**Proteins co-purifying with FLAG-tagged Mta3 from Mbd3-deleted mouse embryonic stem cells**

NuRD consists of a deacetylase module organised around MTA proteins and a remodelling module containing CHD4, which are joined through Mbd3. Endogenously FLAG-tagged Mta3 was pulled down with anti-FLAG beads from nuclear extracts of mouse embryonic stem cells after Mbd3 deletion. Anti-FLAG pull-downs from untagged wild-type cells served as the background control.

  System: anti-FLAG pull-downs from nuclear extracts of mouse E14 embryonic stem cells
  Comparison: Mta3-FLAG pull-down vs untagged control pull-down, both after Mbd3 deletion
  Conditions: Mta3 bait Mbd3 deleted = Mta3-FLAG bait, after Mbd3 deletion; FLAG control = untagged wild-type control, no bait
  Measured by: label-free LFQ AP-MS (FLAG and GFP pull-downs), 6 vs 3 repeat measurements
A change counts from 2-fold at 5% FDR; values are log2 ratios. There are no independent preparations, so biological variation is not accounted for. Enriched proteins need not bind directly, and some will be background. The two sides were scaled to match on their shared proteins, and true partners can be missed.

Of 563 proteins compared, 45 were enriched.

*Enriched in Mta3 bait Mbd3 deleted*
Mta2 (Metastasis-associated protein MTA2): +9.5, 6/6 agree; Mta1 (Metastasis-associated protein MTA1): +8.0, 6/6 agree; Atrx (Transcriptional regulator ATRX): +7.4, 6/6 agree; Gatad2a (Transcriptional repressor p66 alpha): +7.3, 6/6 agree; Hdac1 (Histone deacetylase 1): +7.1, 6/6 agree; Rbbp4 (Histone-binding protein RBBP4): +6.9, 6/6 agree; Gatad2b (Transcriptional repressor p66-beta): +6.6, 6/6 agree; Chd4 (Chromodomain-helicase-DNA-binding protein 4): +6.4, 6/6 agree; Znf296 (Zinc finger protein 296): +5.8, 6/6 agree; Sall1 (Sal-like protein 1): +4.9, 6/6 agree.
Sall4 (Sal-like protein 4): +4.6, 6/6 agree.

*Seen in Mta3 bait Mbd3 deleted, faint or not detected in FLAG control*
Mbd2 (Methyl-CpG-binding domain protein 2): 6/6 replicates; Mta3 (Metastasis-associated protein MTA3): 6/6 replicates; Rbbp7 (Histone-binding protein RBBP7): 6/6 replicates; Ccdc71 (Coiled-coil domain-containing protein 71): 6/6 replicates; Cdk2ap1 (Cyclin-dependent kinase 2-associated protein 1): 6/6 replicates; Hdac2 (Histone deacetylase 2): 6/6 replicates; Hdx (Highly divergent homeobox): 6/6 replicates; Znf800 (Zinc finger protein 800): 6/6 replicates.
Znf592 (Zinc finger protein 592): 6/6 replicates; Sall3 (Sal-like protein 3): 6/6 replicates; H1-4 (Histone H1.4): 6/6 replicates; Zmynd8 (Zinc finger, MYND-type containing 8): 6/6 replicates; Tardbp (TAR DNA-binding protein 43): 5/6 replicates; Poldip3 (Polymerase delta-interacting protein 3): 6/6 replicates; H2az2/H2az1 (Histone H2A.V): 6/6 replicates; Zfp512b (Zinc finger protein 512B): 6/6 replicates.
Zbtb2 (Zinc finger and BTB domain containing 2): 6/6 replicates; Crip2 (Cysteine-rich protein 2): 6/6 replicates; Rbm22 (Pre-mRNA-splicing factor RBM22): 5/6 replicates; Dkc1 (H/ACA ribonucleoprotein complex subunit DKC1): 5/6 replicates; Znf532 (Zinc finger protein 532): 6/6 replicates; Nop10 (H/ACA ribonucleoprotein complex subunit 3): 6/6 replicates; Pwwp2a (PWWP domain-containing protein 2A): 6/6 replicates; Chd3 (Chromodomain helicase DNA binding protein 3): 6/6 replicates.
Snrpe (Small nuclear ribonucleoprotein E): 6/6 replicates; Gm16840 (IgA heavy chain VDJ region): 6/6 replicates; Igh-V7183 (B9-scFv): 6/6 replicates; Srsf9 (Serine/arginine-rich splicing factor 9): 6/6 replicates; Rbm8a (RNA-binding protein 8A): 6/6 replicates; Zbtb10 (Zinc finger and BTB domain containing 10): 6/6 replicates; Zmym4 (Zinc finger MYM-type protein 4): 6/6 replicates; Ythdc1 (YTH domain-containing protein 1): 6/6 replicates.
Ogt (UDP-N-acetylglucosamine--peptide N-acetylglucosaminyltransferase 110 kDa subunit): 5/6 replicates; Smarcd1 (SWI/SNF-related matrix-associated actin-dependent regulator of chromatin subfamily D member 1): 6/6 replicates.

Without Mbd3, Mta3 still co-purifies with Mta1, Mta2, Hdac1/2 and Rbbp4/7, and Mbd2 is detected in the Mta3 pull-downs but not in the controls. Chd4 and Gatad2a/b remain enriched, consistent with Mbd2 being able to bridge the two modules. Atrx and several zinc finger proteins (Znf296, Znf592, Znf532, Znf800) are also enriched.